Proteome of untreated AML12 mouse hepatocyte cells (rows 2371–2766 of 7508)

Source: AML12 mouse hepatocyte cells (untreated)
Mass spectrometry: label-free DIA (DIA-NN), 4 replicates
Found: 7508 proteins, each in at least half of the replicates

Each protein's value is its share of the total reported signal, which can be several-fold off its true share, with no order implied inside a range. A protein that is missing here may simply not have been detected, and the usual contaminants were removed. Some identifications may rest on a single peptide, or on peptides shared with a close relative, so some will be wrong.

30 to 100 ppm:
gene_name	description
Aak1	AP2-associated protein kinase 1
Abcf3	ATP-binding cassette sub-family F member 3
Ablim1	Actin-binding LIM protein 1
Acbd3	Golgi resident protein GCP60
Actr10	Actin-related protein 10
Acvr1b/Tgfbr1	Activin receptor type-1B
Acy1	Aminoacylase-1
Acyp1	Acylphosphatase-1
Ado	2-aminoethanethiol dioxygenase
Aen	Apoptosis-enhancing nuclease
Afg3l2	Mitochondrial inner membrane m-AAA protease component AFG3L2
Agfg1	Arf-GAP domain and FG repeat-containing protein 1
Agk	Acylglycerol kinase, mitochondrial
Agps	Alkyldihydroxyacetonephosphate synthase, peroxisomal
Aif1l	Allograft inflammatory factor 1-like
Akap8	A-kinase anchor protein 8
Alg10b	Dol-P-Glc:Glc(2)Man(9)GlcNAc(2)-PP-Dol alpha-1,2-glucosyltransferase
Alkbh5	RNA demethylase ALKBH5
Anapc2	Anaphase-promoting complex subunit 2
Ankfy1	Rabankyrin-5
Anln	Anillin
Ano6	Anoctamin-6
Ap3m1	AP-3 complex subunit mu-1
Ap3m2/Ap3m1	AP-3 complex subunit mu-2
Ap3s1	AP-3 complex subunit sigma-1
Arfgap1	ADP-ribosylation factor GTPase-activating protein 1
Arhgap17	Rho GTPase-activating protein 17
Arhgef2	Rho guanine nucleotide exchange factor 2
Arhgef28/Arhgef18	Rho guanine nucleotide exchange factor 28
Armc8	Armadillo repeat-containing protein 8
Ascc3	Activating signal cointegrator 1 complex subunit 3
Asf1a/Asf1b	Histone chaperone ASF1A
Atg3	Ubiquitin-like-conjugating enzyme ATG3
Atl2	Atlastin-2
Atp2b1	Plasma membrane calcium-transporting ATPase 1
Atp5mc2	ATP synthase F(0) complex subunit C2, mitochondrial
Atrx	Transcriptional regulator ATRX
Aup1	Lipid droplet-regulating VLDL assembly factor AUP1
B2m	Beta-2-microglobulin
Bak1	Bcl-2 homologous antagonist/killer
Bin1	Myc box-dependent-interacting protein 1
Birc6	Dual E2 ubiquitin-conjugating enzyme/E3 ubiquitin-protein ligase BIRC6
Bpnt2	Golgi-resident adenosine 3',5'-bisphosphate 3'-phosphatase
Brix1	Ribosome biogenesis protein BRX1 homolog
C2cd6	Cation channel sperm-associated targeting subunit tau
Carm1	Histone-arginine methyltransferase CARM1
Cask	Peripheral plasma membrane protein CASK
Casp6	Caspase-6
Ccdc12	Coiled-coil domain-containing protein 12
Ccdc25	Coiled-coil domain-containing protein 25
Ccdc6	Coiled-coil domain-containing protein 6
Cd44	CD44 antigen
Cd81	CD81 antigen
Cdc123	Translation initiation factor eIF2 assembly protein
Cdc34	Ubiquitin-conjugating enzyme E2 R1
Cdk6	Cyclin-dependent kinase 6
Cdkn2a	Cyclin-dependent kinase inhibitor 2A
Cebpz	CCAAT/enhancer-binding protein zeta
Cgnl1	Cingulin-like protein 1
Chd2/Chd1/Chd8	Chromodomain-helicase-DNA-binding protein 2
Chrac1	Chromatin accessibility complex protein 1
Chrna4	Neuronal acetylcholine receptor subunit alpha-4
Cisd3	CDGSH iron-sulfur domain-containing protein 3, mitochondrial
Clcn3/Clcn4/Clcn5	H(+)/Cl(-) exchange transporter 3
Clcn5	H(+)/Cl(-) exchange transporter 5
Clpb	Mitochondrial disaggregase
Cmah	Cytidine monophosphate-N-acetylneuraminic acid hydroxylase
Cox20	Cytochrome c oxidase assembly protein COX20, mitochondrial
Cox7a2l	Cytochrome c oxidase subunit 7A2-like, mitochondrial
Cox7b	Cytochrome c oxidase subunit 7B, mitochondrial
Cpsf1	Cleavage and polyadenylation specificity factor subunit 1
Cpsf3	Cleavage and polyadenylation specificity factor subunit 3
Cpsf4	Cleavage and polyadenylation specificity factor subunit 4
Cr1l	Complement component receptor 1-like protein
Crlf3	Cytokine receptor-like factor 3
Cryzl1	Quinone oxidoreductase-like protein 1
Csk	Tyrosine-protein kinase CSK
Csnk1d/Csnk1e	Casein kinase I isoform delta
Cstf1	Cleavage stimulation factor subunit 1
Ctsl	Procathepsin L
Cul5	Cullin-5
Dctn5	Dynactin subunit 5
Dcun1d1	DCN1-like protein 1
Dcxr	L-xylulose reductase
Ddx51	ATP-dependent RNA helicase DDX51
Ddx54	ATP-dependent RNA helicase DDX54
Dhdh	Trans-1,2-dihydrobenzene-1,2-diol dehydrogenase
Dhodh	Dihydroorotate dehydrogenase (quinone), mitochondrial
Dhx36	ATP-dependent DNA/RNA helicase DHX36
Dhx57/Dhx36	Putative ATP-dependent RNA helicase DHX57
Dido1	Death-inducer obliterator 1
Dlgap4	Disks large-associated protein 4
Dlgap5	Disks large-associated protein 5
Dnaaf10	Dynein axonemal assembly factor 10
Dnaaf5	Dynein axonemal assembly factor 5
Dnajc10	DnaJ homolog subfamily C member 10
Dnajc11	DnaJ homolog subfamily C member 11
Dnajc5	DnaJ homolog subfamily C member 5
Dnajc9	DnaJ homolog subfamily C member 9
Dnhd1/Tsen34/Akap8	Dynein heavy chain domain-containing protein 1
Ece1	Endothelin-converting enzyme 1
Echdc3	Enoyl-CoA hydratase domain-containing protein 3, mitochondrial
Eif1ax	Eukaryotic translation initiation factor 1A, X-chromosomal
Eif2ak2	Interferon-induced, double-stranded RNA-activated protein kinase
Eif2b1	Translation initiation factor eIF2B subunit alpha
Eif4g3	Eukaryotic translation initiation factor 4 gamma 3
Elovl1	Very long chain fatty acid elongase 1
Elp2	Elongator complex protein 2
Enpp4	Bis(5'-adenosyl)-triphosphatase enpp4
Epdr1	Mammalian ependymin-related protein 1
Epm2aip1	EPM2A-interacting protein 1
Epn2	Epsin-2
Ercc6l	DNA excision repair protein ERCC-6-like
Erg28	Ergosterol biosynthetic protein 28 homolog
Ero1a	ERO1-like protein alpha
Exoc3	Exocyst complex component 3
Exoc7	Exocyst complex component 7
Exosc2	Exosome complex component RRP4
Exosc7	Exosome complex exonuclease RRP42
Fam114a2	Protein FAM114A2
Fam98a	Protein FAM98A
Fcho2	F-BAR domain only protein 2
Fdft1	Squalene synthase
Fdxr	NADPH:adrenodoxin oxidoreductase, mitochondrial
Fech	Ferrochelatase, mitochondrial
Fhod1	FH1/FH2 domain-containing protein 1
Fkbp11	Peptidyl-prolyl cis-trans isomerase FKBP11
Flot1	Flotillin-1
Frg1	Protein FRG1
Fsip2	Fibrous sheath-interacting protein 2
Fundc2	FUN14 domain-containing protein 2
Gaa	Lysosomal alpha-glucosidase
Galnt10	Polypeptide N-acetylgalactosaminyltransferase 10
Gatd1	Glutamine amidotransferase-like class 1 domain-containing protein 1
Gdpd1	Lysophospholipase D GDPD1
Gemin5	Gem-associated protein 5
Gigyf2	GRB10-interacting GYF protein 2
Glod5	Glyoxalase domain-containing protein 5
Gmppa	Mannose-1-phosphate guanylyltransferase regulatory subunit alpha
Gmpr2/Gmpr	GMP reductase 2
Gnb2	Guanine nucleotide-binding protein G(I)/G(S)/G(T) subunit beta-2
Gnl3	Guanine nucleotide-binding protein-like 3
Gpatch11	G patch domain-containing protein 11
Grb7	Growth factor receptor-bound protein 7
Grk2	Beta-adrenergic receptor kinase 1
Grsf1	G-rich sequence factor 1
Gsk3b	Glycogen synthase kinase-3 beta
Gtpbp1	GTP-binding protein 1
Gyg1	Glycogenin-1
Hacd2	Very-long-chain (3R)-3-hydroxyacyl-CoA dehydratase 2
Hdgfl2	Hepatoma-derived growth factor-related protein 2
Hexim1	Protein HEXIM1
Htatsf1	17S U2 SnRNP complex component HTATSF1
Ikbkg	NF-kappa-B essential modulator
Ilkap	Integrin-linked kinase-associated serine/threonine phosphatase 2C
Irf2bp1	Interferon regulatory factor 2-binding protein 1
Irf2bp2	Interferon regulatory factor 2-binding protein 2
Irf2bpl	Probable E3 ubiquitin-protein ligase IRF2BPL
Itga2	Integrin alpha-2
Itga6	Integrin alpha-6
Itgav	Integrin alpha-V
Itpr1/Itpr2	Inositol 1,4,5-trisphosphate-gated calcium channel ITPR1
Iws1	Protein IWS1 homolog
Jak1	Tyrosine-protein kinase JAK1
Jpt1	Jupiter microtubule associated homolog 1
Kdsr	3-ketodihydrosphingosine reductase
Kgd4	Alpha-ketoglutarate dehydrogenase component 4
Krr1	KRR1 small subunit processome component homolog
Krtcap2	Dolichyl-diphosphooligosaccharide--protein glycosyltransferase subunit KCP2
Kyat3	Kynurenine--oxoglutarate transaminase 3
Larp4b	La-related protein 4B
Larp7	La-related protein 7
Lig3	DNA ligase 3
Lnpep	Leucyl-cystinyl aminopeptidase
Lrrc40	Leucine-rich repeat-containing protein 40
Lsm14b	Protein LSM14 homolog B
Lsm5	U6 snRNA-associated Sm-like protein LSm5
Lzic	Protein LZIC
Mak16	Protein MAK16 homolog
Man2a1	Alpha-mannosidase 2
Map1b	Microtubule-associated protein 1B
Map2k3	Dual specificity mitogen-activated protein kinase kinase 3
Map7d1	MAP7 domain-containing protein 1
Mapk14	Mitogen-activated protein kinase 14
Mbd1	Methyl-CpG-binding domain protein 1
Mbd2	Methyl-CpG-binding domain protein 2
Mccc1	Methylcrotonoyl-CoA carboxylase subunit alpha, mitochondrial
Mccc2	Methylcrotonoyl-CoA carboxylase beta chain, mitochondrial
Mdp1	Magnesium-dependent phosphatase 1
Metap2	Methionine aminopeptidase 2
Mfsd10	Major facilitator superfamily domain-containing protein 10
Mid1ip1	Mid1-interacting protein 1
Mindy1	Ubiquitin carboxyl-terminal hydrolase MINDY-1
Mlf2	Myeloid leukemia factor 2
Mms19	MMS19 nucleotide excision repair protein homolog
Morf4l2	Mortality factor 4-like protein 2
Mospd2	Motile sperm domain-containing protein 2
Mpc1	Mitochondrial pyruvate carrier 1
Mrpl19	Large ribosomal subunit protein bL19m
Mrpl28	Large ribosomal subunit protein bL28m
Mrpl34	Large ribosomal subunit protein bL34m
Mrpl37	Large ribosomal subunit protein mL37
Mrpl38	Large ribosomal subunit protein mL38
Mrpl41	Large ribosomal subunit protein mL41
Mrpl44	Large ribosomal subunit protein mL44
Mrpl45	Large ribosomal subunit protein mL45
Mrpl47	Large ribosomal subunit protein uL29m
Mrpl49	Large ribosomal subunit protein mL49
Mrpl50	Large ribosomal subunit protein mL50
Mrps10	Small ribosomal subunit protein uS10m
Mrps15	Small ribosomal subunit protein uS15m
Mrps34	Small ribosomal subunit protein mS34
Mrps6	Small ribosomal subunit protein bS6m
Mrrf	Ribosome-recycling factor, mitochondrial
Msln	Mesothelin
Mtatp8	ATP synthase F(0) complex subunit 8
Mtch1	Mitochondrial carrier homolog 1
Mtmr10	Myotubularin-related protein 10
Mtmr2	Phosphatidylinositol-3,5-bisphosphate 3-phosphatase MTMR2
Mycbp	c-Myc-binding protein
Myo5b/Myo5a	Unconventional myosin-Vb
Naa35	N-alpha-acetyltransferase 35, NatC auxiliary subunit
Naa40	N-alpha-acetyltransferase 40
Nagk	N-acetyl-D-glucosamine kinase
Ncam1	Neural cell adhesion molecule 1
Ncaph	Condensin complex subunit 2
Ncbp3	Nuclear cap-binding protein subunit 3
Ndufa11	NADH dehydrogenase [ubiquinone] 1 alpha subcomplex subunit 11
Ndufaf2	NADH dehydrogenase [ubiquinone] 1 alpha subcomplex assembly factor 2
Ndufb4	NADH dehydrogenase [ubiquinone] 1 beta subcomplex subunit 4
Ndufb6	NADH dehydrogenase [ubiquinone] 1 beta subcomplex subunit 6
Nfkb1	Nuclear factor NF-kappa-B p105 subunit
Nfyb	Nuclear transcription factor Y subunit beta
Nherf2	Na(+)/H(+) exchange regulatory cofactor NHE-RF2
Nipsnap2	Protein NipSnap homolog 2
Nob1	RNA-binding protein NOB1
Noc2l	Nucleolar complex protein 2 homolog
Nol4l	Nucleolar protein 4-like
Nsa2	Ribosome biogenesis protein NSA2 homolog
Nsmce2	E3 SUMO-protein ligase NSE2
Nt5c3a	Cytosolic 5'-nucleotidase 3A
Nt5c3b	7-methylguanosine phosphate-specific 5'-nucleotidase
Nudt4	Diphosphoinositol polyphosphate phosphohydrolase 2
Nudt7	Peroxisomal coenzyme A diphosphatase NUDT7
Numb	Protein numb homolog
Nup107	Nuclear pore complex protein Nup107
Nup133	Nuclear pore complex protein Nup133
Nup160	Nuclear pore complex protein Nup160
Nup35	Nucleoporin NUP35
Nup54	Nuclear pore complex protein Nup54
Opa1	Dynamin-like GTPase OPA1, mitochondrial
Ormdl3/Ormdl2	ORM1-like protein 3
Osbpl3	Oxysterol-binding protein-related protein 3
Oxa1l	Mitochondrial inner membrane protein OXA1L
P4ha2	Prolyl 4-hydroxylase subunit alpha-2
Pak1ip1	p21-activated protein kinase-interacting protein 1
Pdcd2	Programmed cell death protein 2
Pde12	2',5'-phosphodiesterase 12
Pds5a	Sister chromatid cohesion protein PDS5 homolog A
Pgpep1	Pyroglutamyl-peptidase 1
Phf6	PHD finger protein 6
Pigu	GPI-anchor transamidase component PIGU
Pih1d1	PIH1 domain-containing protein 1
Pik3c3	Phosphatidylinositol 3-kinase catalytic subunit type 3
Pip4p2	Type 2 phosphatidylinositol 4,5-bisphosphate 4-phosphatase
Plk1	Serine/threonine-protein kinase PLK1
Pno1	RNA-binding protein PNO1
Pola2	DNA polymerase alpha subunit B
Pold2	DNA polymerase delta subunit 2
Polr2d	DNA-directed RNA polymerase II subunit RPB4
Polr2f	DNA-directed RNA polymerases I, II, and III subunit RPABC2
Polr2h	DNA-directed RNA polymerases I, II, and III subunit RPABC3
Polr2k	DNA-directed RNA polymerases I, II, and III subunit RPABC4
Ppp2r5c	Serine/threonine-protein phosphatase 2A 56 kDa regulatory subunit gamma isoform
Ppt2	Lysosomal thioesterase PPT2
Prc1	Protein regulator of cytokinesis 1
Prim1	DNA primase small subunit
Prorsd1	Prolyl-tRNA synthetase associated domain-containing protein 1
Ptk2b	Protein-tyrosine kinase 2-beta
Ptp4a1	Protein tyrosine phosphatase type IVA 1
Ptpn23	Tyrosine-protein phosphatase non-receptor type 23
Pum1	Pumilio homolog 1
Pum2/Pum1	Pumilio homolog 2
Pus7	Pseudouridylate synthase 7 homolog
Q6PIU9	Uncharacterized protein FLJ45252 homolog
Q8C5K5	Uncharacterized protein CXorf38 homolog
Rab34	Ras-related protein Rab-34
Rabggtb	Geranylgeranyl transferase type-2 subunit beta
Rai14	Ankycorbin
Ranbp9	Ran-binding protein 9
Rbp1	Retinol-binding protein 1
Reep5	Receptor expression-enhancing protein 5
Rfc2	Replication factor C subunit 2
Rhot2	Mitochondrial Rho GTPase 2
Rnf181	E3 ubiquitin-protein ligase RNF181
Rnf213	E3 ubiquitin-protein ligase RNF213
Rpp25l	Ribonuclease P protein subunit p25-like protein
Rtl5	Retrotransposon Gag-like protein 5
Rwdd1	RWD domain-containing protein 1
Rwdd4	RWD domain-containing protein 4
Sbf2	Myotubularin-related protein 13
Scly	Selenocysteine lyase
Scrib	Protein scribble homolog
Sec16a	Protein transport protein Sec16A
Serpinb1a	Leukocyte elastase inhibitor A
Sh3bp4	SH3 domain-binding protein 4
Sh3pxd2b	SH3 and PX domain-containing protein 2B
Shc1	SHC-transforming protein 1
Shoc2	Leucine-rich repeat protein SHOC-2
Sigirr	Single Ig IL-1-related receptor
Sigmar1	Sigma non-opioid intracellular receptor 1
Slc25a17	Peroxisomal membrane protein PMP34
Slc38a2	Sodium-coupled neutral amino acid symporter 2
Slc38a3	Sodium-coupled neutral amino acid transporter 3
Slc4a4	Electrogenic sodium bicarbonate cotransporter 1
Slc7a5	Large neutral amino acids transporter small subunit 1
Smarcd2	SWI/SNF-related matrix-associated actin-dependent regulator of chromatin subfamily D member 2
Smpd3	Sphingomyelin phosphodiesterase 3
Snf8	Vacuolar-sorting protein SNF8
Spryd4	SPRY domain-containing protein 4
Sptlc1	Serine palmitoyltransferase 1
Sra1	Steroid receptor RNA activator 1
Srpra	Signal recognition particle receptor subunit alpha
Stag2	Cohesin subunit SA-2
Stau1	Double-stranded RNA-binding protein Staufen homolog 1
Steap4	Metalloreductase STEAP4
Stk3/Stk4	Serine/threonine-protein kinase 3
Stn1	CST complex subunit STN1
Suz12	Polycomb protein Suz12
Tamm41	Phosphatidate cytidylyltransferase, mitochondrial
Tbcd	Tubulin-specific chaperone D
Tbl1x	F-box-like/WD repeat-containing protein TBL1X
Tbl1xr1/Tbl1x	F-box-like/WD repeat-containing protein TBL1XR1
Tex264	Testis-expressed protein 264 homolog
Tfam	Transcription factor A, mitochondrial
Thoc7	THO complex subunit 7 homolog
Thumpd3	tRNA (guanine(6)-N(2))-methyltransferase THUMP3
Tiprl	TIP41-like protein
Tk1	Thymidine kinase, cytosolic
Tmem11	Transmembrane protein 11, mitochondrial
Tmem214	Transmembrane protein 214
Tmem258	Dolichyl-diphosphooligosaccharide--protein glycosyltransferase subunit TMEM258
Tmx1	Thioredoxin-related transmembrane protein 1
Tmx2	Thioredoxin-related transmembrane protein 2
Tom1l2	TOM1-like protein 2
Tomm22	Mitochondrial import receptor subunit TOM22 homolog
Tpmt	Thiopurine S-methyltransferase
Trabd	TraB domain-containing protein
Tradd	Tumor necrosis factor receptor type 1-associated DEATH domain protein
Trip10	Cdc42-interacting protein 4
Trir	Telomerase RNA component interacting RNase
Ttc27	Tetratricopeptide repeat protein 27
Tubal3	Tubulin alpha chain-like 3
Twf2	Twinfilin-2
Ubac2	Ubiquitin-associated domain-containing protein 2
Ube2g1	Ubiquitin-conjugating enzyme E2 G1
Ube2h	Ubiquitin-conjugating enzyme E2 H
Ublcp1	Ubiquitin-like domain-containing CTD phosphatase 1
Ubxn4	UBX domain-containing protein 4
Uck1/Uck2	Uridine-cytidine kinase 1
Uhrf1	E3 ubiquitin-protein ligase UHRF1
Unc119b	Protein unc-119 homolog B
Upk1b	Uroplakin-1b
Uprt	Uracil phosphoribosyltransferase homolog
Urod	Uroporphyrinogen decarboxylase
Usp4	Ubiquitin carboxyl-terminal hydrolase 4
Usp7	Ubiquitin carboxyl-terminal hydrolase 7
Utp15	U3 small nucleolar RNA-associated protein 15 homolog
Utp20	Small subunit processome component 20 homolog
Utp3	Something about silencing protein 10
Vac14	Protein VAC14 homolog
Vcam1	Vascular cell adhesion protein 1
Vnn1	Pantetheinase
Vps51	Vacuolar protein sorting-associated protein 51 homolog
Vwa7	von Willebrand factor A domain-containing protein 7
Washc4	WASH complex subunit 4
Washc5	WASH complex subunit 5
Wbp11	WW domain-binding protein 11
Wdfy1	WD repeat and FYVE domain-containing protein 1
Wdr26	WD repeat-containing protein 26
Wdr5	WD repeat-containing protein 5
Wdr55	WD repeat-containing protein 55
Wdr6	tRNA (34-2'-O)-methyltransferase regulator WDR6
Wdr70	WD repeat-containing protein 70
Wdr75	WD repeat-containing protein 75
Wdr82	WD repeat-containing protein 82
Wwp1	NEDD4-like E3 ubiquitin-protein ligase WWP1
Xpo7	Exportin-7
Yap1	Transcriptional coactivator YAP1
Yipf3	Protein YIPF3
Yipf4	Protein YIPF4
Zfand6	AN1-type zinc finger protein 6
Zfp292	Zinc finger protein 292
Zfpl1	Zinc finger protein-like 1
Znf706	Zinc finger protein 706
Zranb2	Zinc finger Ran-binding domain-containing protein 2